# Bos taurus ANPEP (Aminopeptidase N) [P79098]

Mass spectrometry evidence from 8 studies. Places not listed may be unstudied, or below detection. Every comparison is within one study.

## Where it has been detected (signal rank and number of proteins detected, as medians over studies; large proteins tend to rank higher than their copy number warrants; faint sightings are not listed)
kidney	#58 of 5200 (1 study)
submandibular gland	#810 of 3100 (1 study)
arcuate nucleus	#1500 of 4300 (1 study)
rumen epithelium	#1600 of 3000 (1 study)

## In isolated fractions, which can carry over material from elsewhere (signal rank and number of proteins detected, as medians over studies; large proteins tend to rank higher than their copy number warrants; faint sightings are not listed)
uterine fluid, extracellular vesicles	#48 of 1600 (2 studies, 2 to 93)

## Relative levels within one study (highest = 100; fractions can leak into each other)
ovarian cortex decellularized extracellular matrix 100, endometrium decellularized extracellular matrix 98, ovarian medulla decellularized extracellular matrix 74, oviduct decellularized extracellular matrix 45

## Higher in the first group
pools of 4 in vivo-developed embryos from Holstein donor cows; blastocyst vs 8-12 cell stage: 14-fold (n=4)

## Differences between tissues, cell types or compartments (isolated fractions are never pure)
Bos taurus decellularized extracellular matrix; endometrium vs oviduct: 2.2-fold higher (n=10)